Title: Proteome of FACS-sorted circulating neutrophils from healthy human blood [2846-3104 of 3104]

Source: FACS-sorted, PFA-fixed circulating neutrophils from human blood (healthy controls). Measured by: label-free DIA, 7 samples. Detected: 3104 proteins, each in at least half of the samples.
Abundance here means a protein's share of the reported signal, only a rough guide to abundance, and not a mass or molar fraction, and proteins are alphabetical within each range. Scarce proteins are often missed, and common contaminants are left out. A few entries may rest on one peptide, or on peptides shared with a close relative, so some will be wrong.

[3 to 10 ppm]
ALG6 (Dolichyl pyrophosphate Man9GlcNAc2 alpha-1,3-glucosyltransferase) [Q9Y672]
APOL2 (Apolipoprotein L2) [Q9BQE5]
AREL1 (Apoptosis-resistant E3 ubiquitin protein ligase 1) [O15033]
ARMC8 (Armadillo repeat-containing protein 8) [Q8IUR7]
ATAD1 (Outer mitochondrial transmembrane helix translocase) [Q8NBU5]
ATG4A (Cysteine protease ATG4A) [Q8WYN0]
BACH1 (Transcription regulator protein BACH1) [O14867]
BRCC3 (Lys-63-specific deubiquitinase BRCC36) [P46736]
CHERP (Calcium homeostasis endoplasmic reticulum protein) [Q8IWX8]
CNBP (CCHC-type zinc finger nucleic acid binding protein) [P62633]
CNOT9 (CCR4-NOT transcription complex subunit 9) [Q92600]
CRYZL1 (Quinone oxidoreductase-like protein 1) [O95825]
CUL5 (Cullin-5) [Q93034]
CWC22 (Pre-mRNA-splicing factor CWC22 homolog) [Q9HCG8]
DDX21 (Nucleolar RNA helicase 2) [Q9NR30]
DNAH3 (Dynein axonemal heavy chain 3) [Q8TD57]
EIF4G1 (Eukaryotic translation initiation factor 4 gamma 1) [Q04637]
EMC7 (Endoplasmic reticulum membrane protein complex subunit 7) [Q9NPA0]
ENY2 (Transcription and mRNA export factor ENY2) [Q9NPA8]
EP400 (E1A-binding protein p400) [Q96L91]
ERGIC3 (Endoplasmic reticulum-Golgi intermediate compartment protein 3) [Q9Y282]
EXOSC6 (Exosome complex component MTR3) [Q5RKV6]
FADD (FAS-associated death domain protein) [Q13158]
FAS (Tumor necrosis factor receptor superfamily member 6) [P25445]
FHIP1B (FHF complex subunit HOOK-interacting protein 1B) [Q8N612]
FXR1 (RNA-binding protein FXR1) [P51114]
GALNT3 (Polypeptide N-acetylgalactosaminyltransferase 3) [Q14435]
HTT (Huntingtin) [P42858]
IDH1 (Isocitrate dehydrogenase [NADP] cytoplasmic) [O75874]
INTS2 (Integrator complex subunit 2) [Q9H0H0]
INTS4 (Integrator complex subunit 4) [Q96HW7]
INTS7 (Integrator complex subunit 7) [Q9NVH2]
IRF2 (Interferon regulatory factor 2) [P14316]
ISOC2 (Isochorismatase domain-containing protein 2) [Q96AB3]
LAP3 (Cytosol aminopeptidase) [P28838]
M6PR (Cation-dependent mannose-6-phosphate receptor) [P20645]
MAN1A1 (Mannosyl-oligosaccharide 1,2-alpha-mannosidase IA) [P33908]
MAST3 (Microtubule-associated serine/threonine-protein kinase 3) [O60307]
MAU2 (MAU2 chromatid cohesion factor homolog) [Q9Y6X3]
MED30 (Mediator of RNA polymerase II transcription subunit 30) [Q96HR3]
MTMR1 (Phosphatidylinositol-3-phosphate phosphatase MTMR1) [Q13613]
MTX2 (Metaxin-2) [O75431]
NELFB (Negative elongation factor B) [Q8WX92]
NOTCH2 (Neurogenic locus notch homolog protein 2) [Q04721]
NR2C2 (Nuclear receptor subfamily 2 group C member 2) [P49116]
OCIAD1 (OCIA domain-containing protein 1) [Q9NX40]
P4HA1 (Prolyl 4-hydroxylase subunit alpha-1) [P13674]
PGM2 (Phosphopentomutase) [Q96G03]
PHKB (Phosphorylase b kinase regulatory subunit beta) [Q93100]
PIK3R4 (Phosphoinositide 3-kinase regulatory subunit 4) [Q99570]
PLCL2 (Inactive phospholipase C-like protein 2) [Q9UPR0]
PPOX (Protoporphyrinogen oxidase) [P50336]
PPP1R21 (Protein phosphatase 1 regulatory subunit 21) [Q6ZMI0]
PPP2R2A (Serine/threonine-protein phosphatase 2A 55 kDa regulatory subunit B alpha isoform) [P63151]
PPP2R5C (Serine/threonine-protein phosphatase 2A 56 kDa regulatory subunit gamma isoform) [Q13362]
PRXL2A (Peroxiredoxin-like 2A) [Q9BRX8]
PSMD13 (26S proteasome non-ATPase regulatory subunit 13) [Q9UNM6]
PTGR3 (Prostaglandin reductase 3) [Q8N4Q0]
PTPN18 (Tyrosine-protein phosphatase non-receptor type 18) [Q99952]
PYGB (Glycogen phosphorylase, brain form) [P11216]
QARS1 (Glutamine--tRNA ligase) [P47897]
RAF1 (RAF proto-oncogene serine/threonine-protein kinase) [P04049]
RASSF5 (Ras association domain-containing protein 5) [Q8WWW0]
RB1 (Retinoblastoma-associated protein) [P06400]
RCSD1 (CapZ-interacting protein) [Q6JBY9]
REPS2 (RalBP1-associated Eps domain-containing protein 2) [Q8NFH8]
RFC4 (Replication factor C subunit 4) [P35249]
RRAGB (Ras-related GTP-binding protein B) [Q5VZM2]
RRBP1 (Ribosome-binding protein 1) [Q9P2E9]
RSBN1 (Lysine-specific demethylase 9) [Q5VWQ0]
RSL1D1 (Ribosomal L1 domain-containing protein 1) [O76021]
SCAMP3 (Secretory carrier-associated membrane protein 3) [O14828]
SDR39U1 (Epimerase family protein SDR39U1) [Q9NRG7]
SIGLEC7 (Sialic acid-binding Ig-like lectin 7) [Q9Y286]
SLC33A1 (Acetyl-coenzyme A transporter 1) [O00400]
SLMAP (Sarcolemmal membrane-associated protein) [Q14BN4]
SMNDC1 (Survival of motor neuron-related-splicing factor 30) [O75940]
SP1 (Transcription factor Sp1) [P08047]
SRBD1 (S1 RNA-binding domain-containing protein 1) [Q8N5C6]
STARD3 (StAR-related lipid transfer protein 3) [Q14849]
STRN4 (Striatin-4) [Q9NRL3]
SULF2 (Extracellular sulfatase Sulf-2) [Q8IWU5]
SULT1A1 (Sulfotransferase 1A1) [P50225]
SYTL3 (Synaptotagmin-like protein 3) [Q4VX76]
TERF2 (Telomeric repeat-binding factor 2) [Q15554]
THOC2 (THO complex subunit 2) [Q8NI27]
TMED1 (Transmembrane emp24 domain-containing protein 1) [Q13445]
TMED3 (Transmembrane emp24 domain-containing protein 3) [Q9Y3Q3]
TMEM214 (Transmembrane protein 214) [Q6NUQ4]
TMEM50B (Transmembrane protein 50B) [P56557]
TNFRSF1A (Tumor necrosis factor receptor superfamily member 1A) [P19438]
TNFSF10 (Tumor necrosis factor ligand superfamily member 10) [P50591]
TPRG1L (Tumor protein p63-regulated gene 1-like protein) [Q5T0D9]
TRANK1 (TPR and ankyrin repeat-containing protein 1) [O15050]
TRAPPC1 (Trafficking protein particle complex subunit 1) [Q9Y5R8]
TRIM56 (E3 ubiquitin-protein ligase TRIM56) [Q9BRZ2]
TRPC4 (Short transient receptor potential channel 4) [Q9UBN4]
TSPAN2 (Tetraspanin-2) [O60636]
UBXN4 (UBX domain-containing protein 4) [Q92575]
VCPIP1 (Deubiquitinating protein VCPIP1) [Q96JH7]
WASHC2A (WASH complex subunit 2A) [Q641Q2]
WDR33 (pre-mRNA 3' end processing protein WDR33) [Q9C0J8]
XAB2 (Pre-mRNA-splicing factor SYF1) [Q9HCS7]
YARS1 (Tyrosine--tRNA ligase, cytoplasmic) [P54577]

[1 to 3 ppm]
ACBD5 (Acyl-CoA-binding domain-containing protein 5) [Q5T8D3]
ACP6 (Lysophosphatidic acid phosphatase type 6) [Q9NPH0]
ADAM9 (Disintegrin and metalloproteinase domain-containing protein 9) [Q13443]
AFP (Alpha-fetoprotein) [P02771]
AKT2 (RAC-beta serine/threonine-protein kinase) [P31751]
ALG11 (GDP-Man:Man(3)GlcNAc(2)-PP-Dol alpha-1,2-mannosyltransferase) [Q2TAA5]
AP4B1 (AP-4 complex subunit beta-1) [Q9Y6B7]
AP4S1 (AP-4 complex subunit sigma-1) [Q9Y587]
AP5B1 (AP-5 complex subunit beta-1) [Q2VPB7]
ARAP3 (Arf-GAP with Rho-GAP domain, ANK repeat and PH domain-containing protein 3) [Q8WWN8]
ATRX (Transcriptional regulator ATRX) [P46100]
BCAP29 (B-cell receptor-associated protein 29) [Q9UHQ4]
BCKDK (Branched-chain alpha-ketoacid dehydrogenase kinase) [O14874]
BICD2 (Protein bicaudal D homolog 2) [Q8TD16]
BLOC1S4 (Biogenesis of lysosome-related organelles complex 1 subunit 4) [Q9NUP1]
C2CD2L (Phospholipid transfer protein C2CD2L) [O14523]
CCNK (Cyclin-K) [O75909]
CCZ1 (Vacuolar fusion protein CCZ1 homolog) [P86791]
CD2AP (CD2-associated protein) [Q9Y5K6]
CEP170 (Centrosomal protein of 170 kDa) [Q5SW79]
CFAP20 (Cilia- and flagella-associated protein 20) [Q9Y6A4]
CHD1 (Chromodomain-helicase-DNA-binding protein 1) [O14646]
CHMP7 (Charged multivesicular body protein 7) [Q8WUX9]
CLIP1 (CAP-Gly domain-containing linker protein 1) [P30622]
CLN3 (Battenin) [Q13286]
COMMD5 (COMM domain-containing protein 5) [Q9GZQ3]
COX17 (Cytochrome c oxidase copper chaperone) [Q14061]
CRELD2 (Protein disulfide isomerase CRELD2) [Q6UXH1]
CRP (C-reactive protein) [P02741]
CSGALNACT1 (Chondroitin sulfate N-acetylgalactosaminyltransferase 1) [Q8TDX6]
CSNK1G1 (Casein kinase I isoform gamma-1) [Q9HCP0]
CUL2 (Cullin-2) [Q13617]
DBT (Lipoamide acyltransferase component of branched-chain alpha-keto acid dehydrogenase complex, mitochondrial) [P11182]
DCAF11 (DDB1- and CUL4-associated factor 11) [Q8TEB1]
DCPS (m7GpppX diphosphatase) [Q96C86]
DDX41 (Probable ATP-dependent RNA helicase DDX41) [Q9UJV9]
DHX8 (ATP-dependent RNA helicase DHX8) [Q14562]
ECE1 (Endothelin-converting enzyme 1) [P42892]
EFL1 (Elongation factor-like GTPase 1) [Q7Z2Z2]
EGLN1 (Egl nine homolog 1) [Q9GZT9]
EMC4 (ER membrane protein complex subunit 4) [Q5J8M3]
ETV6 (Transcription factor ETV6) [P41212]
EZH2 (Histone-lysine N-methyltransferase EZH2) [Q15910]
GALNT4 (Polypeptide N-acetylgalactosaminyltransferase 4) [Q8N4A0]
GAS7 (Growth arrest-specific protein 7) [O60861]
GATAD2B (Transcriptional repressor p66-beta) [Q8WXI9]
GNA15 (Guanine nucleotide-binding protein subunit alpha-15) [P30679]
GRAMD1A (Protein Aster-A) [Q96CP6]
GTPBP2 (GTP-binding protein 2) [Q9BX10]
GXYLT1 (Glucoside xylosyltransferase 1) [Q4G148]
HEATR5B (HEAT repeat-containing protein 5B) [Q9P2D3]
HGF (Hepatocyte growth factor) [P14210]
HINT2 (Adenosine 5'-monophosphoramidase HINT2) [Q9BX68]
HTRA1 (Serine protease HTRA1) [Q92743]
IFITM3 (Interferon-induced transmembrane protein 3) [Q01628]
IGFBP7 (Insulin-like growth factor-binding protein 7) [Q16270]
INPP5B (Type II inositol 1,4,5-trisphosphate 5-phosphatase) [P32019]
INPP5K (Inositol polyphosphate 5-phosphatase K) [Q9BT40]
ITPR1 (Inositol 1,4,5-trisphosphate-gated calcium channel ITPR1) [Q14643]
JAK2 (Tyrosine-protein kinase JAK2) [O60674]
KDM3B (Lysine-specific demethylase 3B) [Q7LBC6]
KDM4B (Lysine-specific demethylase 4B) [O94953]
KIF1B (Kinesin-like protein KIF1B) [O60333]
KPNA3 (Importin subunit alpha-4) [O00505]
KPNA4 (Importin subunit alpha-3) [O00629]
L2HGDH (L-2-hydroxyglutarate dehydrogenase, mitochondrial) [Q9H9P8]
LRCH3 (DISP complex protein LRCH3) [Q96II8]
LRRC40 (Leucine-rich repeat-containing protein 40) [Q9H9A6]
LRWD1 (Leucine-rich repeat and WD repeat-containing protein 1) [Q9UFC0]
LSM1 (U6 snRNA-associated Sm-like protein LSm1) [O15116]
LY96 (Lymphocyte antigen 96) [Q9Y6Y9]
MAIP1 (m-AAA protease-interacting protein 1, mitochondrial) [Q8WWC4]
MAP1LC3B (Microtubule-associated protein 1 light chain 3 beta) [Q9GZQ8]
MAT1A (S-adenosylmethionine synthase isoform type-1) [Q00266]
MEAF6 (Chromatin modification-related protein MEAF6) [Q9HAF1]
MEAK7 (MTOR-associated protein MEAK7) [Q6P9B6]
MED1 (Mediator of RNA polymerase II transcription subunit 1) [Q15648]
MED14 (Mediator of RNA polymerase II transcription subunit 14) [O60244]
MED15 (Mediator of RNA polymerase II transcription subunit 15) [Q96RN5]
MON2 (Protein MON2 homolog) [Q7Z3U7]
MRPL47 (Large ribosomal subunit protein uL29m) [Q9HD33]
MRPS34 (Small ribosomal subunit protein mS34) [P82930]
MSH3 (DNA mismatch repair protein Msh3) [P20585]
MT-ND4 (NADH-ubiquinone oxidoreductase chain 4) [P03905]
NAT1 (Arylamine N-acetyltransferase 1) [P18440]
NDUFA3 (NADH dehydrogenase [ubiquinone] 1 alpha subcomplex subunit 3) [O95167]
NDUFS6 (NADH dehydrogenase [ubiquinone] iron-sulfur protein 6, mitochondrial) [O75380]
NELFA (Negative elongation factor A) [Q9H3P2]
NR3C1 (Glucocorticoid receptor) [P04150]
ODF2 (Outer dense fiber protein 2) [Q5BJF6]
ORC4 (Origin recognition complex subunit 4) [O43929]
PCID2 (PCI domain-containing protein 2) [Q5JVF3]
PCIF1 (mRNA (2'-O-methyladenosine-N(6)-)-methyltransferase) [Q9H4Z3]
PDCD5 (Programmed cell death protein 5) [O14737]
PDHX (Pyruvate dehydrogenase protein X component, mitochondrial) [O00330]
PDP1 ([Pyruvate dehydrogenase [acetyl-transferring]]-phosphatase 1, mitochondrial) [Q9P0J1]
PHIP (PH-interacting protein) [Q8WWQ0]
PLBD2 (Putative phospholipase B-like 2) [Q8NHP8]
PLXDC2 (Plexin domain-containing protein 2) [Q6UX71]
PMPCA (Mitochondrial-processing peptidase subunit alpha) [Q10713]
PMPCB (Mitochondrial-processing peptidase subunit beta) [O75439]
POM121 (Nuclear envelope pore membrane protein POM 121) [Q96HA1]
PPIL1 (Peptidyl-prolyl cis-trans isomerase-like 1) [Q9Y3C6]
PPP1R10 (Serine/threonine-protein phosphatase 1 regulatory subunit 10) [Q96QC0]
PPP4R1 (Serine/threonine-protein phosphatase 4 regulatory subunit 1) [Q8TF05]
PSMA2 (Proteasome subunit alpha type-2) [P25787]
PTEN (Phosphatidylinositol 3,4,5-trisphosphate 3-phosphatase and dual-specificity protein phosphatase PTEN) [P60484]
PURB (Transcriptional regulator protein Pur-beta) [Q96QR8]
RBM26 (RNA-binding protein 26) [Q5T8P6]
RICTOR (Rapamycin-insensitive companion of mTOR) [Q6R327]
RRP12 (RRP12-like protein) [Q5JTH9]
RTF2 (Replication termination factor 2) [Q9BY42]
SEC24B (Protein transport protein Sec24B) [O95487]
SEPTIN11 (Septin-11) [Q9NVA2]
SETX (Probable helicase senataxin) [Q7Z333]
SGF29 (SAGA-associated factor 29) [Q96ES7]
SH2D3C (SH2 domain-containing protein 3C) [Q8N5H7]
SLC12A4 (Solute carrier family 12 member 4) [Q9UP95]
SLC25A51 (Mitochondrial nicotinamide adenine dinucleotide transporter SLC25A51) [Q9H1U9]
SLC2A1 (Solute carrier family 2, facilitated glucose transporter member 1) [P11166]
SMAP (Small acidic protein) [O00193]
SMIM11 (Small integral membrane protein 11) [P58511]
SNX20 (Sorting nexin-20) [Q7Z614]
SNX4 (Sorting nexin-4) [O95219]
SOS2 (Son of sevenless homolog 2) [Q07890]
SUZ12 (Polycomb protein SUZ12) [Q15022]
SYNJ1 (Synaptojanin-1) [O43426]
TAF5 (Transcription initiation factor TFIID subunit 5) [Q15542]
TAF6 (Transcription initiation factor TFIID subunit 6) [P49848]
TCOF1 (Treacle protein) [Q13428]
TFIP11 (Tuftelin-interacting protein 11) [Q9UBB9]
TGFBRAP1 (Transforming growth factor-beta receptor-associated protein 1) [Q8WUH2]
TIMM9 (Mitochondrial import inner membrane translocase subunit Tim9) [Q9Y5J7]
TMEM164 (Transmembrane protein 164) [Q5U3C3]
TMLHE (Trimethyllysine dioxygenase, mitochondrial) [Q9NVH6]
TOP2A (DNA topoisomerase 2-alpha) [P11388]
TRAPPC6B (Trafficking protein particle complex subunit 6B) [Q86SZ2]
TRIP11 (Thyroid receptor-interacting protein 11) [Q15643]
TSC1 (TSC complex subunit 1) [Q86WV8]
TSC2 (Tuberin) [P49815]
TSEN34 (tRNA-splicing endonuclease subunit Sen34) [Q9BSV6]
TSR1 (Pre-rRNA-processing protein TSR1 homolog) [Q2NL82]
UBAP2L (Ubiquitin-associated protein 2-like) [Q14157]
UFSP2 (Ufm1-specific protease 2) [Q9NUQ7]
UGDH (UDP-glucose 6-dehydrogenase) [O60701]
VIRMA (Protein virilizer homolog) [Q69YN4]
WDFY4 (WD repeat- and FYVE domain-containing protein 4) [Q6ZS81]
XPO5 (Exportin-5) [Q9HAV4]
XPO7 (Exportin-7) [Q9UIA9]
ZNF22 (Zinc finger protein 22) [P17026]
ZRANB2 (Zinc finger Ran-binding domain-containing protein 2) [O95218]

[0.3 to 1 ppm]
MED12 (Mediator of RNA polymerase II transcription subunit 12) [Q93074]
MRPL38 (Large ribosomal subunit protein mL38) [Q96DV4]
SLC12A2 (Solute carrier family 12 member 2) [P55011]
XPO4 (Exportin-4) [Q9C0E2]